Subcellular compartment assignments of budding yeast proteins during tunicamycin-induced ER stress by organellar mapping (rows 1–430 of 2584)

Saccharomyces cerevisiae cells were treated with tunicamycin, which inhibits the first step of N-linked glycosylation in the endoplasmic reticulum. The resulting unglycosylated proteins misfold and set off the unfolded protein response. The cells were lysed mechanically and fractionated by differential centrifugation, and each fraction was measured by label-free mass spectrometry. A classifier trained on marker proteins then assigned each protein to a compartment from its abundance profile across the fractions.

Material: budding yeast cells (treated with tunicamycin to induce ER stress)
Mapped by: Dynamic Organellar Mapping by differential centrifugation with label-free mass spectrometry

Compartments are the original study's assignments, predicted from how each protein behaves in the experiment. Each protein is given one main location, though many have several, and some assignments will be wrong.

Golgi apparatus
Gene name	Protein	Note
AKR1	Palmitoyltransferase AKR1	
ANP1	Mannan polymerase II complex ANP1 subunit	
APL5	AP-3 complex subunit delta	
APL6	AP-3 complex subunit beta	
APM1	AP-1 complex subunit mu-1-I	UniProt gives cytoplasmic vesicle and clathrin-coated vesicle membrane
APM3	AP-3 complex subunit mu	
ARF1	ADP-ribosylation factor 1	
ARF2	ADP-ribosylation factor 2	
ARL1	ADP-ribosylation factor-like protein 1	
AUR1	Inositol phosphorylceramide synthase catalytic subunit AUR1	
BCH1	Protein BCH1	
BUG1	Binder of USO1 and GRH1 protein 1	
CHC1	Clathrin heavy chain	UniProt gives cytoplasmic vesicle membrane and membrane
CHS5	Chitin biosynthesis protein CHS5	
CLC1	Clathrin light chain	UniProt gives cytoplasmic vesicle membrane and membrane
COG1	Conserved oligomeric Golgi complex subunit 1	
COG2	Conserved oligomeric Golgi complex subunit 2	
COG3	Conserved oligomeric Golgi complex subunit 3	
COG4	Conserved oligomeric Golgi complex subunit 4	
COG5	Conserved oligomeric Golgi complex subunit 5	
COG6	Conserved oligomeric Golgi complex subunit 6	
COG7	Conserved oligomeric Golgi complex subunit 7	
COG8	Conserved oligomeric Golgi complex subunit 8	
COY1	Protein CASP	
DNF3	Probable phospholipid-transporting ATPase DNF3	
DRS2	Phospholipid-transporting ATPase DRS2	
ENT5	Epsin-5	UniProt gives cytoplasm and endosome membrane
GDA1	Guanosine-diphosphatase	
GDT1	Divalent cation/proton antiporter GDT1	
GEA2	ARF guanine-nucleotide exchange factor 2	
GGA1	ADP-ribosylation factor-binding protein GGA1	
GGA2	ADP-ribosylation factor-binding protein GGA2	
GLO3	ADP-ribosylation factor GTPase-activating protein GLO3	
GNT1	Glucose N-acetyltransferase 1	
GOS1	Golgi SNAP receptor complex member 1	
GRH1	GRASP65 homolog protein 1	
GRX7	Monothiol glutaredoxin-7	
HOC1	Putative glycosyltransferase HOC1	
KES1	Oxysterol-binding protein homolog 4	
KEX1	Pheromone-processing carboxypeptidase KEX1	
KEX2	Kexin	
KRE2	Glycolipid 2-alpha-mannosyltransferase	
KTR1	Alpha-1,2 mannosyltransferase KTR1	
KTR3	Probable mannosyltransferase KTR3	
KTR4	Probable mannosyltransferase KTR4	
KTR7	Probable mannosyltransferase KTR7	
LCB5	Sphingoid long chain base kinase 5	
MNN1	Alpha-1,3-mannosyltransferase MNN1	
MNN10	Probable alpha-1,6-mannosyltransferase MNN10	
MNN11	Probable alpha-1,6-mannosyltransferase MNN11	
MNN2	Alpha-1,2-mannosyltransferase MNN2	
MNN4	Mannosyltransferase regulator 4	
MNN5	Alpha-1,2-mannosyltransferase MNN5	
MNN9	Mannan polymerase complexes subunit MNN9	
MNT2	Alpha-1,3-mannosyltransferase MNT2	
MNT3	Alpha-1,3-mannosyltransferase MNT3	
OCH1	Initiation-specific alpha-1,6-mannosyltransferase	
PMR1	Calcium-transporting ATPase 1	
PSG1	PMA1 stabilization in the Golgi protein 1	
RBD2	Rhomboid-type serine protease 2	
RGP1	Guanine nucleotide exchange factor subunit RGP1	
RIC1	Guanine nucleotide exchange factor subunit RIC1	
RUD3	GRIP domain-containing protein RUD3	
SED5	Integral membrane protein SED5	
SFT2	Protein transport protein SFT2	
SSP120	Protein SSP120	
STE13	Dipeptidyl aminopeptidase A	UniProt gives vacuole
TLG2	t-SNARE affecting a late Golgi compartment protein 2	
TRS130	Trafficking protein particle complex II-specific subunit 130	
TRS65	Trafficking protein particle complex II-specific subunit 65	
TUL1	Transmembrane E3 ubiquitin-protein ligase 1	
TVP18	Golgi apparatus membrane protein TVP18	
TVP23	Golgi apparatus membrane protein TVP23	
USO1	Intracellular protein transport protein USO1	
VAN1	Mannan polymerase I complex VAN1 subunit	
VPS74	Vacuolar protein sorting-associated protein 74	
YIP5	Protein YIP5	
YND1	Golgi apyrase	
YUR1	Probable mannosyltransferase YUR1	

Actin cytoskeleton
Gene name	Description	Note
ABP1	Actin-binding protein	
ABP140	tRNA(Thr) (cytosine(32)-N(3))-methyltransferase	
ACT1	Actin	
AIM21	Altered inheritance of mitochondria protein 21	
AIM3	Altered inheritance of mitochondria protein 3	UniProt gives membrane raft
AIP1	Actin-interacting protein 1	
ARC15	Actin-related protein 2/3 complex subunit 5	
ARC18	Actin-related protein 2/3 complex subunit 3	
ARC35	Actin-related protein 2/3 complex subunit 2	
ARC40	Actin-related protein 2/3 complex subunit 1	
ARP2	Actin-related protein 2	
ARP3	Actin-related protein 3	
BBC1	Myosin tail region-interacting protein MTI1	
BNI1	Protein BNI1	
BNI5	Bud neck protein 5	
BUD6	Bud site selection protein 6	
BZZ1	Protein BZZ1	
CAP1	F-actin-capping protein subunit alpha	
CAP2	F-actin-capping protein subunit beta	
COF1	Cofilin	
CRN1	Coronin-like protein	
EDE1	EH domain-containing and endocytosis protein 1	
END3	Actin cytoskeleton-regulatory complex protein END3	
ENT1	Epsin-1	
ENT2	Epsin-2	
ENT4	Epsin-4	
GTS1	Protein GTS1	UniProt gives nucleus
KEL1	Kelch repeat-containing protein 1	
LAS17	Proline-rich protein LAS17	
MLC1	Myosin light chain 1	UniProt gives bud neck and bud tip
MYO2	Myosin-2	UniProt gives bud neck and bud tip
MYO3	Myosin-3	
MYO4	Myosin-4	UniProt gives bud
MYO5	Myosin-5	
PAL1	Protein PAL1	UniProt gives cell membrane
PAN1	Actin cytoskeleton-regulatory complex protein PAN1	
PEA2	Protein PEA2	
RVS161	Reduced viability upon starvation protein 161	
RVS167	Reduced viability upon starvation protein 167	
SAC6	Fimbrin	
SHE3	SWI5-dependent HO expression protein 3	UniProt gives endoplasmic reticulum
SLA1	Actin cytoskeleton-regulatory complex protein SLA1	
SLA2	Protein SLA2	
SMY1	Kinesin-related protein SMY1	
SPA2	Protein SPA2	UniProt gives cell tip
SRV2	Adenylyl cyclase-associated protein	
SYP1	Suppressor of yeast profilin deletion	UniProt gives bud neck
TPM1	Tropomyosin-1	
TWF1	Twinfilin-1	
VRP1	Verprolin	
YSC84	Protein YSC84	

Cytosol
Symbol	Protein	Note
AAD16	Putative aryl-alcohol dehydrogenase AAD16	
AAH1	Adenine deaminase	
AAP1	Alanine/arginine aminopeptidase	
AAT2	Aspartate aminotransferase, cytoplasmic	
ABZ1	Aminodeoxychorismate synthase	
ACB1	Acyl-CoA-binding protein	
ACC1	Acetyl-CoA carboxylase	
ACK1	Activator of C kinase protein 1	
ADD37	Alpha1-proteinase inhibitor-degradation deficient protein 37	
ADE1	Phosphoribosylaminoimidazole-succinocarboxamide synthase	
ADE12	Adenylosuccinate synthetase	
ADE16	Bifunctional purine biosynthesis protein ADE16	
ADE17	Bifunctional purine biosynthesis protein ADE17	
ADE2	Phosphoribosylaminoimidazole carboxylase	
ADE4	Amidophosphoribosyltransferase	
ADE57	Bifunctional purine biosynthetic protein ADE5,7	
ADE6	Phosphoribosylformylglycinamidine synthase	
ADE8	Phosphoribosylglycinamide formyltransferase	
ADH1	Alcohol dehydrogenase 1	
ADH5	Alcohol dehydrogenase 5	
ADH6	NADP-dependent alcohol dehydrogenase 6	
ADK1	Adenylate kinase	
ADO1	Adenosine kinase	
ADR1	Regulatory protein ADR1	UniProt gives nucleus
AFG2	ATPase family gene 2 protein	
AGX1	Alanine--glyoxylate aminotransferase 1	
AHA1	Hsp90 co-chaperone AHA1	
AHP1	Peroxiredoxin AHP1	
AIM2	Protein AIM2	
AIM29	Altered inheritance rate of mitochondria protein 29	
AKL1	Serine/threonine-protein kinase AKL1	
ALD2	Aldehyde dehydrogenase [NAD(P)+] 1	
ALD3	Aldehyde dehydrogenase [NAD(P)+] 2	
ALD6	Magnesium-activated aldehyde dehydrogenase, cytosolic	
ALK1	Serine/threonine-protein kinase Haspin homolog ALK1	
ALY2	Arrestin-related trafficking adapter 3	
AMD1	AMP deaminase	
APA1	Protein APA1	
APA2	Diadenosine 5',5'''-P1,P4-tetraphosphate phosphorylase 2	
APD1	Actin patches distal protein 1	
APE2	Aminopeptidase 2, mitochondrial	
APT1	Adenine phosphoribosyltransferase 1	
ARA1	D-arabinose dehydrogenase [NAD(P)+] heavy chain	
ARC1	tRNA-aminoacylation cofactor ARC1	
ARD1	N-terminal acetyltransferase A complex catalytic subunit ARD1	
ARG1	Argininosuccinate synthase	
ARG3	Ornithine carbamoyltransferase	
ARG4	Argininosuccinate lyase	
ARI1	NADPH-dependent aldehyde reductase ARI1	
ARO1	Pentafunctional AROM polypeptide	
ARO10	Transaminated amino acid decarboxylase	
ARO4	Phospho-2-dehydro-3-deoxyheptonate aldolase, tyrosine-inhibited	
ARO7	Chorismate mutase	
ARO8	Aromatic/aminoadipate aminotransferase 1	
ARO9	Aromatic amino acid aminotransferase 2	
ARP4	Actin-related protein 4	UniProt gives nucleus
ART10	Arrestin-related trafficking adapter 10	
ASK10	Activator of SKN7 protein 10	
ASN1	Asparagine synthetase [glutamine-hydrolyzing] 1	
ASN2	Asparagine synthetase [glutamine-hydrolyzing] 2	
ASP1	L-asparaginase 1	
AST2	Protein AST2	
ATG11	Autophagy-related protein 11	UniProt gives preautophagosomal structure membrane and vacuole
ATG19	Autophagy-related protein 19	UniProt gives preautophagosomal structure membrane
ATG2	Autophagy-related protein 2	UniProt gives preautophagosomal structure membrane and endoplasmic reticulum
ATG26	Sterol 3-beta-glucosyltransferase	
ATG34	Autophagy-related protein 34	UniProt gives preautophagosomal structure membrane
AXL1	Putative protease AXL1	UniProt gives bud neck
BAT2	Branched-chain-amino-acid aminotransferase, cytosolic	
BDH1	(R,R)-butanediol dehydrogenase	
BEM2	GTPase-activating protein BEM2/IPL2	
BEM3	GTPase-activating protein BEM3	
BEM4	GTPase-GDP dissociation stimulator BEM4	
BMH1	Protein BMH1	
BMH2	Protein BMH2	
BNA1	3-hydroxyanthranilate 3,4-dioxygenase	
BNA2	Indoleamine 2,3-dioxygenase	
BNA5	Kynureninase	
BNA6	Nicotinate-nucleotide pyrophosphorylase [carboxylating]	
BPL1	Biotin--protein ligase	
BRE5	UBP3-associated protein BRE5	
BUD2	Inhibitory regulator protein BUD2/CLA2	
BUL1	Ubiquitin ligase-binding protein BUL1	
BUL2	Ubiquitin ligase-binding protein BUL2	
CAB1	Pantothenate kinase CAB1	
CAB2	Phosphopantothenate--cysteine ligase CAB2	
CAB3	Coenzyme A biosynthesis protein 3	
CAB4	Phosphopantetheine adenylyltransferase	
CAF16	CCR4-associated factor 16	
CAF20	Cap-associated protein CAF20	
CAF40	Protein CAF40	
CAM1	Elongation factor 1-gamma 1	
CAR1	Arginase	
CAR2	Ornithine aminotransferase	
CCR4	CCR4-Not complex 3'-5'-exoribonuclease subunit Ccr4	
CCS1	Superoxide dismutase 1 copper chaperone	
CCT2	T-complex protein 1 subunit beta	
CCT3	T-complex protein 1 subunit gamma	
CCT4	T-complex protein 1 subunit delta	
CCT5	T-complex protein 1 subunit epsilon	
CCT6	T-complex protein 1 subunit zeta	
CCT7	T-complex protein 1 subunit eta	
CCT8	T-complex protein 1 subunit theta	
CDC15	Cell division control protein 15	
CDC19	Pyruvate kinase 1	
CDC33	Eukaryotic translation initiation factor 4E	
CDC37	Hsp90 co-chaperone Cdc37	
CDC39	General negative regulator of transcription subunit 1	
CDC48	Cell division control protein 48	
CDC55	Protein phosphatase PP2A regulatory subunit B	
CDC60	Leucine--tRNA ligase, cytoplasmic	
CEX1	Cytoplasmic export protein 1	
CIT2	Citrate synthase, peroxisomal	
CKI1	Choline kinase	
CLA4	Serine/threonine-protein kinase CLA4	
CLU1	Clustered mitochondria protein 1	
CMD1	Calmodulin	
CMK1	Calcium/calmodulin-dependent protein kinase I	
CMK2	Calcium/calmodulin-dependent protein kinase II	
CMP2	Serine/threonine-protein phosphatase 2B catalytic subunit A2	
CNA1	Serine/threonine-protein phosphatase 2B catalytic subunit A1	
CNB1	Calcineurin subunit B	
CNS1	Hsp70/Hsp90 co-chaperone CNS1	
COS7	Protein COS7	UniProt gives membrane
CPA1	Carbamoyl phosphate synthase arginine-specific small chain	
CPA2	Carbamoyl phosphate synthase arginine-specific large chain	
CPR1	Peptidyl-prolyl cis-trans isomerase	
CPR6	Peptidyl-prolyl cis-trans isomerase CPR6	
CPR7	Peptidyl-prolyl cis-trans isomerase CYP7	
CTR86	Ataxin-10 homolog	
CTS2	Sporulation-specific chitinase 2	UniProt gives secreted
CUB1	Cu(2+) suppressing and bleomycin sensitive protein 1	
CUE3	RQC trigger complex subunit CUE3	
CUE5	Ubiquitin-binding protein CUE5	
CUL3	Cullin-3	
CUZ1	CDC48-associated ubiquitin-like/zinc finger protein 1	
CYR1	Adenylate cyclase	
CYS3	Cystathionine gamma-lyase	
CYS4	Cystathionine beta-synthase	
DAK1	Dihydroxyacetone kinase 1	
DBF2	Cell cycle protein kinase DBF2	
DBF20	Serine/threonine-protein kinase DBF20	
DCD1	Deoxycytidylate deaminase	
DCP1	mRNA-decapping enzyme subunit 1	
DCP2	m7GpppN-mRNA hydrolase	
DCS1	m7GpppX diphosphatase	
DCS2	Inactive diphosphatase DCS2	
DDI1	DNA damage-inducible protein 1	
DDP1	Diphosphoinositol polyphosphate phosphohydrolase DDP1	
DDR48	Stress protein DDR48	
DED81	Asparagine--tRNA ligase, cytoplasmic	
DEF1	RNA polymerase II degradation factor 1	
DET1	Broad-range acid phosphatase DET1	
DFR1	Dihydrofolate reductase	
DHH1	ATP-dependent RNA helicase DHH1	
DIA1	Protein DIA1	
DLD3	D-2-hydroxyglutarate--pyruvate transhydrogenase DLD3	
DOA1	Protein DOA1	
DOG2	2-deoxyglucose-6-phosphate phosphatase 2	
DOM34	Protein DOM34	
DOS2	Protein DOS2	
DPB4	DNA polymerase epsilon subunit D	UniProt gives nucleus
DPH1	2-(3-amino-3-carboxypropyl)histidine synthase subunit 1	
DPH2	2-(3-amino-3-carboxypropyl)histidine synthase subunit 2	
DPH5	Diphthine methyl ester synthase	
DPH6	Diphthine--ammonia ligase	
DPS1	Aspartate--tRNA ligase, cytoplasmic	
DRE2	Fe-S cluster assembly protein DRE2	
DSK2	Ubiquitin domain-containing protein DSK2	UniProt gives nucleus
DTD1	D-aminoacyl-tRNA deacylase	
DUF1	DUB-associated factor 1	
DUG1	Cys-Gly metallodipeptidase DUG1	
DUG2	Probable di- and tripeptidase DUG2	
DUR1,2	Urea amidolyase	
DUT1	Deoxyuridine 5'-triphosphate nucleotidohydrolase	
DYN2	Dynein light chain 1, cytoplasmic	
DYS1	Deoxyhypusine synthase	
EAP1	Protein EAP1	
EBS1	Nonsense-mediated mRNA decay factor EBS1	
ECM21	Protein ECM21	
ECM25	Protein ECM25	
ECM32	Putative ATP-dependent RNA helicase ECM32	
ECM4	Glutathione S-transferase omega-like 2	
EDC3	Enhancer of mRNA-decapping protein 3	
EFB1	Elongation factor 1-beta	
EFM1	Protein-lysine N-methyltransferase EFM1	
EFM5	Protein-lysine N-methyltransferase EFM5	
EFT1	Elongation factor 2	
EGD1	Nascent polypeptide-associated complex subunit beta-1	
EGD2	Nascent polypeptide-associated complex subunit alpha	
EGH1	Ergosteryl-beta-glucosidase	
ELM1	Serine/threonine-protein kinase ELM1	
ELP2	Elongator complex protein 2	
ELP3	Elongator complex protein 3	
EMI2	Putative glucokinase-2	
EMW1	Essential for maintenance of the cell wall protein 1	
ENO1	Enolase 1	
ENO2	Enolase 2	
ERB1	Ribosome biogenesis protein ERB1	UniProt gives nucleus and nucleolus
ERG10	Acetyl-CoA acetyltransferase	
ERG12	Mevalonate kinase	
ERG20	Farnesyl pyrophosphate synthase	
ERG8	Phosphomevalonate kinase	
ESL2	EST/SMG-like protein 2	
FAD1	Flavin adenine dinucleotide synthase	
FAP1	FKBP12-associated protein 1	
FAS1	Fatty acid synthase subunit beta	
FAS2	Fatty acid synthase subunit alpha	
FBA1	Fructose-bisphosphate aldolase	
FBP26	Fructose-2,6-bisphosphatase	
FCY1	Cytosine deaminase	
FDC1	Ferulic acid decarboxylase 1	
FES1	Hsp70 nucleotide exchange factor FES1	
FMN1	Riboflavin kinase	UniProt gives microsome and mitochondrion
FOL2	GTP cyclohydrolase 1	
FOL3	Dihydrofolate synthetase	
FPK1	Flippase kinase 1	
FPR1	FK506-binding protein 1	
FRA1	Putative Xaa-Pro aminopeptidase FRA1	
FRD1	Fumarate reductase 1	
FRS1	Phenylalanine--tRNA ligase beta subunit	
FRS2	Phenylalanine--tRNA ligase alpha subunit	
FSH1	Family of serine hydrolases 1	
FUN12	Eukaryotic translation initiation factor 5B	
FUR1	Uracil phosphoribosyltransferase	
GAD1	Glutamate decarboxylase	
GCD1	Translation initiation factor eIF2B subunit gamma	
GCD11	Eukaryotic translation initiation factor 2 subunit gamma	
GCD2	Translation initiation factor eIF2B subunit delta	
GCD6	Translation initiation factor eIF2B subunit epsilon	
GCD7	Translation initiation factor eIF2B subunit beta	
GCN1	eIF-2-alpha kinase activator GCN1	
GCN2	eIF-2-alpha kinase GCN2	
GCN20	Protein GCN20	
GCN3	Translation initiation factor eIF2B subunit alpha	
GCS1	ADP-ribosylation factor GTPase-activating protein GCS1	
GCY1	Glycerol 2-dehydrogenase (NADP(+))	
GDE1	Glycerophosphocholine phosphodiesterase GDE1	
GDH1	NADP-specific glutamate dehydrogenase 1	
GDH2	NAD-specific glutamate dehydrogenase	
GDI1	Rab GDP-dissociation inhibitor	
GEP7	Genetic interactor of prohibitin 7, mitochondrial	UniProt gives mitochondrion
GET4	Golgi to ER traffic protein 4	
GFA1	Glutamine--fructose-6-phosphate aminotransferase [isomerizing]	
GFD1	mRNA transport factor GFD1	
GID7	GID complex subunit 7	
GID8	GID complex subunit 8	
GIM3	Prefoldin subunit 4	
GIM4	Prefoldin subunit 2	
GIM5	Prefoldin subunit 5	
GIN4	Serine/threonine-protein kinase GIN4	
GIP3	GLC7-interacting protein 3	
GIP4	GLC7-interacting protein 4	
GIR2	Protein GIR2	
GIS2	Zinc finger protein GIS2	
GLC8	Protein GLC8	
GLK1	Glucokinase-1	
GLN1	Glutamine synthetase	
GLN4	Glutamine--tRNA ligase	
GLO1	Glyoxalase I	
GLO2	Hydroxyacylglutathione hydrolase, cytoplasmic isozyme	
GLT1	Glutamate synthase [NADH]	
GLY1	Low specificity L-threonine aldolase	
GND1	6-phosphogluconate dehydrogenase, decarboxylating 1	
GOR1	Glyoxylate reductase 1	
GPB1	Guanine nucleotide-binding protein subunit beta 1	
GPD2	Glycerol-3-phosphate dehydrogenase [NAD(+)] 2, mitochondrial	
GPM1	Phosphoglycerate mutase 1	
GPM2	Phosphoglycerate mutase 2	
GPP1	Glycerol-1-phosphate phosphohydrolase 1	
GPP2	Glycerol-1-phosphate phosphohydrolase 2	
GRE2	NADPH-dependent methylglyoxal reductase GRE2	
GRE3	NADPH-dependent aldose reductase GRE3	
GRX1	Glutaredoxin-1	
GRX3	Monothiol glutaredoxin-3	
GRX4	Monothiol glutaredoxin-4	
GSH1	Glutamate--cysteine ligase	
GSH2	Glutathione synthetase GSH2	
GSY2	Glycogen [starch] synthase isoform 2	
GUA1	GMP synthase [glutamine-hydrolyzing]	
GUK1	Guanylate kinase	
GUS1	Glutamate--tRNA ligase, cytoplasmic	
GYL1	Probable GTPase-activating protein GYL1	
GYP5	GTPase-activating protein GYP5	
GYP7	GTPase-activating protein GYP7	
HAM1	Inosine triphosphate pyrophosphatase	
HBN1	Putative nitroreductase HBN1	
HBS1	Elongation factor 1 alpha-like protein	
HCH1	Hsp90 co-chaperone HCH1	
HCR1	Eukaryotic translation initiation factor 3 subunit J	
HCS1	DNA polymerase alpha-associated DNA helicase A	
HEK2	Heterogeneous nuclear rnp K-like protein 2	
HEL2	E3 ubiquitin-protein ligase HEL2	
HEM12	Uroporphyrinogen decarboxylase	
HEM13	Oxygen-dependent coproporphyrinogen-III oxidase	
HEM2	Delta-aminolevulinic acid dehydratase	
HEM3	Porphobilinogen deaminase	
HER1	HMG2-induced ER-remodeling protein 1	
HGH1	Protein HGH1	
HIS1	ATP phosphoribosyltransferase	

Golgi enzymes such as KEX2, OCH1 and MNN10 group together, as do the ER lipid enzymes ERG1, LAC1 and NCP1 and the vacuolar PHO8 and VTC2. The nuclear transport factors CSE1 and NTF2 are assigned to the nuclear envelope, which is consistent with their work at nuclear pores. These assignments come from co-fractionation, so they describe where proteins sediment in stressed cells and may blur organelles with similar centrifugation behaviour.